Saccharomyces cerevisiae NRK1 (Nicotinamide riboside kinase)

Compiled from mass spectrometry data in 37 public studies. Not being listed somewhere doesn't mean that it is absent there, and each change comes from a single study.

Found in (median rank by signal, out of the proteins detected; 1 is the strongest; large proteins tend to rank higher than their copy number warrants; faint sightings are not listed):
cultured cells | rank 2000 of 3700 (33 studies, middle half 1900 to 2300)

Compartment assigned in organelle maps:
cytosol | yeast cells

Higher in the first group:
42 °C for 60 min vs 25 °C, Hsf1-depleted Msn2/4-deleted cells — Saccharomyces cerevisiae cells — quantified only in Mutant pellet 42C (n=3)
42 °C for 30 min vs 25 °C, Hsf1-depleted Msn2/4-deleted cells — Saccharomyces cerevisiae anchor-away strain cells — quantified only in Mutant 42C (n=3)
2 h recovery vs YPE growth, wild type — Saccharomyces cerevisiae cells — 1.5× (n=3)
pho81 deletion vs wild type, both under phosphate starvation — Saccharomyces cerevisiae W303-derived yeast cells — 1.8× (n=3)
atg13 pho81 double deletion vs wild type, both under phosphate starvation — Saccharomyces cerevisiae W303-derived yeast cells — 1.9× (n=3)
desiccated and rehydrated soluble fraction vs total lysate — clarified lysate of Saccharomyces cerevisiae BY4742 cells from log-phase culture — 1.5× (n=3)

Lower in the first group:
tunicamycin (4 h) vs untreated, in rpn4 deletion cells — wild-type Saccharomyces cerevisiae cells grown in SCD medium — 1.7× (n=4)

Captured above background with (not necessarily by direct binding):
Phb2-FLAG pull-down vs untagged wild-type control, LDS elution — anti-FLAG pull-downs from lysed mitochondria of Saccharomyces cerevisiae — quantified only in Phb2-FLAG (n=3)